# DG 16:0_18:2

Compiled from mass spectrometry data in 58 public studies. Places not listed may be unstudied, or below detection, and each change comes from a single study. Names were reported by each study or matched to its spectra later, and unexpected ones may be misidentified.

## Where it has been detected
blood plasma (Homo sapiens); 8 studies
liver (Mus musculus); 7 studies
blood plasma (Mus musculus); 6 studies
blood serum (Homo sapiens); 3 studies
heart (Mus musculus); 2 studies
brain (Mus musculus); 2 studies
feces (Mus musculus); 2 studies
basal ganglia (Mus musculus); 2 studies
cerebellum (Mus musculus); 2 studies
cerebral cortex (Mus musculus); 2 studies
hippocampus (Mus musculus); 2 studies
hypothalamus (Mus musculus); 2 studies
medulla (Mus musculus); 2 studies
midbrain (Mus musculus); 2 studies
olfactory bulb (Mus musculus); 2 studies
pons (Mus musculus); 2 studies
thalamus (Mus musculus); 2 studies
lung (Mus musculus); 2 studies
blood plasma (Rattus norvegicus); 2 studies
liver (Rattus norvegicus); 2 studies
aerial parts (Arabidopsis thaliana); 1 study
shoot (Arabidopsis thaliana); 1 study
dried blood spots (Homo sapiens); 1 study
tongue (Homo sapiens); 1 study
subcutaneous adipose tissue (Homo sapiens); 1 study
visceral adipose tissue (Homo sapiens); 1 study
melanoma xenograft tumor (Homo sapiens with Mus musculus); 1 study
adipose stem cells (Homo sapiens); 1 study
superior frontal grey matter (Homo sapiens); 1 study
superior frontal white matter (Homo sapiens); 1 study
superior parietal grey matter (Homo sapiens); 1 study
superior parietal white matter (Homo sapiens); 1 study
umbilical cord blood plasma (Homo sapiens); 1 study
MCF-7 cells (Homo sapiens); 1 study
T-47D cells (Homo sapiens); 1 study
A549 cells (Homo sapiens); 1 study
MIA PaCa-2 cells (Homo sapiens); 1 study
PANC-1 cells (Homo sapiens); 1 study
blood (Homo sapiens); 1 study
feces (Homo sapiens); 1 study
white adipose tissue (Homo sapiens); 1 study
adrenal gland (Mus musculus); 1 study
brown adipose tissue (Mus musculus); 1 study
kidney (Mus musculus); 1 study
skeletal muscle (Mus musculus); 1 study
small intestine (Mus musculus); 1 study
testis (Mus musculus); 1 study
white adipose tissue (Mus musculus); 1 study
cecal contents (Mus musculus); 1 study
cecal contents (Mus musculus with Clostridioides difficile); 1 study
bone marrow-derived macrophages (Mus musculus); 1 study
liver tumor (Mus musculus); 1 study
entorhinal cortex (Mus musculus); 1 study
primary visual cortex (Mus musculus); 1 study
retina (Mus musculus); 1 study
blood serum (Mus musculus); 1 study
lung (Mus musculus with Mycobacterium tuberculosis); 1 study
adipose tissue (Mus musculus); 1 study
bone marrow myeloid cells (Mus musculus); 1 study
heart ventricle (Mus musculus); 1 study
CD8+ T cells (Mus musculus); 1 study
pancreatic tumor cancer cells (Mus musculus); 1 study
perigonadal white adipose tissue (Mus musculus); 1 study
white adipose tissue (Myotis lucifugus); 1 study
aerial parts (Oryza sativa); 1 study
blood serum (Rattus norvegicus); 1 study
gastrocnemius muscle (Rattus norvegicus); 1 study
heart (Rattus norvegicus); 1 study
kidney (Rattus norvegicus); 1 study
lung (Rattus norvegicus); 1 study
aerial parts (Solanum melongena); 1 study

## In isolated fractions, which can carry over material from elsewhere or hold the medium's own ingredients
skeletal muscle, mitochondria (Homo sapiens); 1 study
skeletal muscle, mitochondria (Mus musculus); 1 study
kidney cortex, mitochondria (Rattus norvegicus); 1 study

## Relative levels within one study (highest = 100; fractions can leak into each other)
Mus musculus: medulla 100, cerebellum 94, pons 80, thalamus 76, down to hippocampus 24

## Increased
human A549 lung cancer cells with doxycycline-inducible NRF2 shRNA and rescue construct; doxycycline vs no doxycycline, luciferase construct: 1.7-fold (n=4)
EDTA blood plasma of 10-month-old male db/m mice; night (ZT17) vs day (ZT5) in db/m mice: 2.4-fold (n=3)
blood plasma of rats fed a high-fat diet; after meal vs before meal, high-fat diet: 2.4-fold (n=10)
blood plasma of rats fed a high-fat diet vs blood plasma of rats fed a low-fat control diet; high-fat diet vs low-fat control diet, after meal: 1.9-fold (n=10)
blood plasma of adult male FVB/NJ mice; streptozotocin-induced diabetes (16 weeks) vs non-diabetic vehicle: 3.9-fold (n=6)
blood plasma of adult human donors; diabetic kidney disease vs healthy control: 1.8-fold (n=15)
serum from older men; diabetes vs non-diabetic controls: 2.3-fold (n=5)
bone marrow-derived macrophages from male C57BL/6J mice; acetylated LDL preload vs untreated: 15-fold (n=4)
bone marrow-derived macrophages from male C57BL/6J mice; TLR2 ligand (48 h) vs untreated: 1.7-fold (n=4)
bone marrow-derived macrophages from male C57BL/6J mice; TLR3 ligand (48 h) vs untreated: 2.3-fold (n=4)
bone marrow-derived macrophages from male C57BL/6J mice; TLR4 ligand (48 h) vs untreated: 2.9-fold (n=4); this study has 4 more such comparisons
bone marrow-derived macrophages differentiated in culture from C57BL/6J mice; TLR7 ligand (24 h) vs untreated: 1.9-fold (n=4)
bone marrow-derived macrophages differentiated in culture from C57BL/6J mice; TLR9 ligand (24 h) vs untreated: 1.6-fold (n=4)
bone marrow-derived macrophages differentiated in culture from C57BL/6J mice; TLR2 ligand (48 h) vs untreated: 1.5-fold (n=4)
bone marrow-derived macrophages differentiated in culture from C57BL/6J mice; TLR7 ligand (48 h) vs untreated: 2.4-fold (n=4)
bone marrow-derived macrophages differentiated in culture from C57BL/6J mice; TLR9 ligand (48 h) vs untreated: 1.9-fold (n=4)
bone marrow-derived macrophages from C57BL/6J mice; TLR3 ligand (48 h) vs untreated, wild type: 1.8-fold (n=3)
bone marrow-derived macrophages from C57BL/6J mice; TLR4 ligand (48 h) vs untreated, wild type: 1.6-fold (n=4)
bone marrow-derived macrophages from C57BL/6J mice; TLR3 ligand (48 h) vs untreated, TRIF knockout: 1.5-fold (n=4)
bone marrow-derived macrophages from C57BL/6J mice; TLR2 ligand (48 h) vs untreated: 2.2-fold (n=4)
bone marrow-derived macrophages from C57BL/6J mice; TLR3 ligand (48 h) vs untreated: 1.6-fold (n=4)
bone marrow-derived macrophages from C57BL/6J mice; TLR4 ligand (48 h) vs untreated: 2.2-fold (n=4)
bone marrow-derived macrophages from C57BL/6J mice; TLR7 ligand (48 h) vs untreated: 2.6-fold (n=4); this study has 2 more such comparisons
bone marrow-derived macrophages from C57BL/6J mice, wild-type; TLR4 ligand vs untreated: 1.8-fold (n=4)
bone marrow-derived macrophages from C57BL/6J mice, wild-type; TLR4 ligand plus interferon-gamma vs untreated: 1.7-fold (n=4)
bone marrow-derived macrophages from C57BL/6J mice, IFNAR knockout; interferon-gamma vs untreated, in IFNAR knockout cells: 1.6-fold (n=4)
bone marrow-derived macrophages from C57BL/6J mice, IFNAR knockout; TLR4 ligand vs untreated, in IFNAR knockout cells: 1.6-fold (n=4)
bone marrow-derived macrophages from C57BL/6J mice, IFNAR knockout; TLR4 ligand plus interferon-gamma vs untreated, in IFNAR knockout cells: 2.2-fold (n=4)
left ventricle heart tissue of mice; infarct region 3 h after ischemia/reperfusion vs sham control: 4.2-fold (n=6)
left ventricle heart tissue of mice; border region 3 h after ischemia/reperfusion vs sham control: 3.4-fold (n=6)
liver of 8-10 week old male C57BL/6J mice; Fads2 knockout vs wild type: 2.7-fold (n=3)
perigonadal white adipose tissue of adult mice; adipocyte-specific HSL knockout vs control: 7.4-fold (n=4)

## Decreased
human A549 lung cancer cells with doxycycline-inducible NRF2 shRNA and rescue construct; NRF2 Neh4,5 mutant vs luciferase construct, both with doxycycline: 1.9-fold (n=4)
blood plasma of adult male FVB/N mice; swim training (4 weeks) vs non-swimming: 2.8-fold (n=6)
serum of adult mice; whole-body Gclc knockout vs wild type, both tamoxifen-treated: 4-fold (n=4)
activated OT-I CD8+ T cells from mice expanded in culture; phosphoethanolamine (1 day) vs control medium: 4-fold (n=5)
activated OT-I CD8+ T cells from mice expanded in culture; phosphoethanolamine (3 days) vs control medium: 6.6-fold (n=5)
activated OT-I CD8+ T cells from mice expanded in culture; phosphoethanolamine (5 days) vs control medium: 6.7-fold (n=5)
ventricles of 26-week-old female mice; alkylglycerol diet vs standard chow, in dilated cardiomyopathy: 1.5-fold (n=7)
ventricles of 26-week-old female mice; alkylglycerol diet vs standard chow, in non-transgenic mice: 1.9-fold (n=11)
upper-ground parts of 17-day-old Arabidopsis thaliana Col-0 plants grown on agar plates; heat stress (38 °C, 1 day) vs control (22 °C): 1.6-fold (n=3)

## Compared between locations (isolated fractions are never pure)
brain regions of 92-week-old wild-type C57BL/6N mice; cerebellum vs cerebral cortex: 2.5-fold higher (n=16)